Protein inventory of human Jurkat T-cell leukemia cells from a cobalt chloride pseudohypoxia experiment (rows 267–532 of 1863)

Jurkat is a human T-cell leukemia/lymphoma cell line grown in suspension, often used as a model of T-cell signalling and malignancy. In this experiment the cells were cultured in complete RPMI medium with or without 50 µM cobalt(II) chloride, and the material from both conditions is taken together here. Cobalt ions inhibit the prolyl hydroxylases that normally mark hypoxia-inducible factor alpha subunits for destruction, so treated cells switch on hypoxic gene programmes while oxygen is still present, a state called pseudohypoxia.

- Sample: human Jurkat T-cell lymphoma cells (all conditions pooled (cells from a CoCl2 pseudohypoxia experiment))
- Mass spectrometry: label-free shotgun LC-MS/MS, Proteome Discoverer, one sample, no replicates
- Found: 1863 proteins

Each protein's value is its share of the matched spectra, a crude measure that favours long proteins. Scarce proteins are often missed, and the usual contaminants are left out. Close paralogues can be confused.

- TALDO1	0.089%
- NUDC	0.089%
- SUGT1	0.089%
- RPS7	0.089%
- EIF4G2	0.089%
- cDNA FLJ53425, highly similar to Far upstream element-binding protein 1 (B4DT31)	0.089%
- DDX24	0.089%
- UBQLN1	0.089%
- PRMT1	0.089%
- LIG1	0.089%
- MTA2	0.089%
- DDX6	0.086%
- SMARCA4	0.086%
- cDNA FLJ55606, highly similar to Alpha-2-HS-glycoprotein (B7Z8Q2)	0.086%
- RRM1	0.086%
- YWHAZ	0.086%
- COPB1	0.086%
- CAPRIN1	0.086%
- 26S proteasome non-ATPase regulatory subunit 1 (B2R6D0)	0.086%
- THRAP3	0.086%
- RTCB	0.086%
- TMPO	0.083%
- SYNCRIP	0.083%
- GNAI2	0.083%
- SEPTIN2	0.083%
- hCG_23833	0.083%
- EIF3L	0.083%
- ARHGDIA	0.083%
- YWHAB	0.083%
- VPS35	0.083%
- MDH2	0.083%
- YARS1	0.083%
- Testicular secretory protein Li 53 (A0A140VK53)	0.083%
- SSB	0.083%
- HADHB	0.083%
- H1-5	0.083%
- ME2	0.083%
- PRDX6	0.08%
- DKFZp686M24262	0.08%
- FEN1	0.08%
- MYL6	0.08%
- RPL17-C18orf32	0.08%
- VDAC2	0.08%
- HEATR1	0.08%
- Purine nucleoside phosphorylase (Q8N7G1)	0.08%
- PSMD11	0.08%
- PRDX5	0.08%
- ACOT7	0.08%
- cDNA FLJ60094, highly similar to F-actin capping protein subunit beta (B4DWA6)	0.08%
- HSD17B10	0.08%
- Fructose-bisphosphate aldolase (B7Z3K9)	0.08%
- USP7	0.08%
- PDS5A	0.08%
- NOP2	0.08%
- SERPING1	0.08%
- CALM2	0.08%
- PSMB1	0.08%
- MYO1G	0.08%
- Cytoplasmic polyadenylation element-binding protein 1 (H3BNC9)	0.08%
- RARS1	0.08%
- PSMA2	0.08%
- NSUN2	0.08%
- PRIC295	0.08%
- 60S acidic ribosomal protein P0 (A8K4Z4)	0.077%
- DDX3X	0.077%
- FH	0.077%
- TOP1	0.077%
- RPS16	0.077%
- MAPRE1	0.077%
- PRMT5	0.077%
- LMNB2	0.077%
- PSMD3	0.077%
- ELMO1	0.077%
- seTCTP	0.077%
- ARF1	0.077%
- EIF3G	0.077%
- Group XIIA secretory phospholipase A2 (A0A2R8Y3M9)	0.077%
- MYL12A	0.077%
- ENO2	0.077%
- RPS13	0.077%
- TPR	0.077%
- LCK	0.077%
- PHB	0.077%
- EIF2S3	0.077%
- RBM39	0.077%
- MAP1A	0.075%
- TAGLN2	0.075%
- PCBP2	0.075%
- ARHGEF2	0.075%
- NOMO3	0.075%
- RPS9	0.075%
- NARS1	0.075%
- cDNA, FLJ92810, highly similar to Homo sapiens protein phosphatase 1G (formerly 2C), magnesium-dependent, gamma isoform (PPM1G), mRNA (B2R665)	0.075%
- SERBP1	0.075%
- RPA1	0.075%
- SEPTIN9	0.075%
- HEL-S-153w	0.075%
- HEL-S-67p	0.075%
- ACIN1	0.075%
- RACK1	0.075%
- NUDT21	0.075%
- PPIB	0.075%
- PHB2	0.075%
- BTF3	0.075%
- RPS4X	0.075%
- CDK6	0.075%
- U2AF2	0.075%
- CYB5R3	0.075%
- TARS1	0.075%
- RCC2	0.075%
- Testicular secretory protein Li 65 (A0A140VK65)	0.075%
- CANX	0.075%
- AHSA1	0.072%
- RCC1	0.072%
- HMGB2	0.072%
- ABCE1	0.072%
- ACAT1	0.072%
- CTPS1	0.072%
- YBX3	0.072%
- SEPT7	0.072%
- TPD52	0.072%
- TBCA	0.072%
- SSBP1	0.072%
- RBM14	0.072%
- RPSA	0.072%
- TUBA4A	0.072%
- FANCI	0.072%
- EZR	0.072%
- PSMA1	0.072%
- DDX18	0.072%
- 60S ribosomal protein L27 (B2R4D8)	0.072%
- APRT	0.072%
- CSDE1	0.072%
- KTN1	0.072%
- ANXA2	0.072%
- cDNA FLJ16777 fis, clone BRHIP2029567, highly similar to Cell division cycle 5-like protein (B3KY60)	0.072%
- SEPTIN1	0.072%
- CNDP2	0.072%
- HSPE1	0.072%
- RPL9	0.072%
- HEL-S-276	0.072%
- RAB1B	0.072%
- CBX3	0.069%
- PSMC6	0.069%
- RPS14	0.069%
- COPG1	0.069%
- CSNK2A1	0.069%
- CAPZA1	0.069%
- ERP29	0.069%
- ANXA5	0.069%
- HADH	0.069%
- HNRNPDL	0.069%
- SLC25A5	0.069%
- BUB3	0.069%
- cDNA FLJ78655, highly similar to Homo sapiens exportin 5 (XPO5), mRNA (A8K5Y7)	0.069%
- CHORDC1	0.069%
- TUBB4B	0.069%
- FARSA	0.069%
- DNM1L	0.069%
- RUVBL2	0.069%
- HSD17B4	0.069%
- FARSB	0.069%
- cDNA FLJ76789, highly similar to Homo sapiens methionine-tRNA synthetase (MARS), mRNA (A8K492)	0.069%
- Beta-2-glycoprotein I (D9IWP9)	0.069%
- HP1BP3	0.069%
- APEX1	0.069%
- NPEPPS	0.069%
- HCFC1	0.069%
- DDOST	0.069%
- NUP205	0.069%
- SRRT	0.066%
- ELAVL1	0.066%
- DKC1	0.066%
- YBX1	0.066%
- DNMT1	0.066%
- DUT	0.066%
- CKAP5	0.066%
- GNL3	0.066%
- HNRNPH3	0.066%
- ST13	0.066%
- Eukaryotic translation initiation factor 3 subunit I (Q53HU7)	0.066%
- HDAC1	0.066%
- EDC4	0.066%
- STOML2	0.066%
- PSIP1	0.066%
- cDNA FLJ78246, highly similar to Homo sapiens splicing factor 3a, subunit 3, 60kDa (SF3A3), mRNA (A8K566)	0.066%
- UBTF	0.066%
- Histone H3 (B2R6Y1)	0.066%
- CLU	0.066%
- ADAR	0.066%
- RPS10	0.066%
- RPS20	0.066%
- ATP2A2	0.066%
- SFXN1	0.066%
- LAP3	0.063%
- PDS5B	0.063%
- PSMA4	0.063%
- cDNA, FLJ94267, highly similar to Homo sapiens glutathione S-transferase omega 1 (GSTO1), mRNA (B2R983)	0.063%
- USP39	0.063%
- EIF3D	0.063%
- RNF213	0.063%
- HTATSF1	0.063%
- ALYREF	0.063%
- Serine/threonine-protein phosphatase (A0A140VJS9)	0.063%
- BZW2	0.063%
- UBR4	0.063%
- PGM2	0.063%
- NSFL1C	0.063%
- VAT1	0.063%
- 26S proteasome non-ATPase regulatory subunit 13 (Q9Y6E3)	0.063%
- C1R	0.063%
- H1-3	0.063%
- RPS5	0.063%
- PSMB3	0.063%
- GTPBP4	0.063%
- HNRNPA0	0.063%
- PSMA6	0.063%
- FAM98B	0.063%
- Proteasome subunit alpha type (A0A109NGN6)	0.06%
- QARS1	0.06%
- cDNA FLJ75700, highly similar to Homo sapiens complement component 1, q subcomponent binding protein (C1QBP), nuclear gene encoding mitochondrial protein, mRNA (A8K651)	0.06%
- DOCK2	0.06%
- PRPF40A	0.06%
- cDNA, FLJ96428, highly similar to Homo sapiens proteasome (prosome, macropain) 26S subunit, non-ATPase, 7 (Mov34 homolog) (PSMD7), mRNA (B2RD27)	0.06%
- RPS11	0.06%
- ACTR2	0.06%
- ATP5PD	0.06%
- SAE1	0.06%
- NOLC1	0.06%
- SARS	0.06%
- NAMPT	0.06%
- EIF2S2	0.06%
- DHX30	0.06%
- SRM	0.06%
- PSMA3	0.06%
- RPL10	0.06%
- MDH1	0.06%
- C14orf166	0.06%
- ARPC2	0.06%
- ECH1	0.06%
- DNM2	0.06%
- RAN	0.057%
- ATP5PO	0.057%
- HEL60	0.057%
- RANBP2	0.057%
- HCLS1	0.057%
- PRPSAP1	0.057%
- P4HA1	0.057%
- cDNA, FLJ93299, highly similar to Homo sapiens sterol carrier protein 2 (SCP2), mRNA (B2R761)	0.057%
- UQCRC2	0.057%
- cDNA FLJ78114, highly similar to Homo sapiens thymidylate synthetase, mRNA (A8K9A5)	0.057%
- RFC2	0.057%
- HEL-S-115	0.057%
- ETFB	0.057%
- ACTR3	0.057%
- GOT2	0.057%
- SNRPA1	0.057%
- FTSJ3	0.057%
- RANGAP1	0.057%
- SRSF7	0.057%
- RPL8	0.057%
- SUPT5H	0.057%
- cDNA, FLJ96587, highly similar to Homo sapiens SUMO-1 activating enzyme subunit 2 (UBA2), mRNA (B2RDF5)	0.057%
- SAA2-SAA4	0.057%
- cDNA FLJ56954, highly similar to Inter-alpha-trypsin inhibitor heavy chain H1 (B7Z539)	0.057%
- CS	0.057%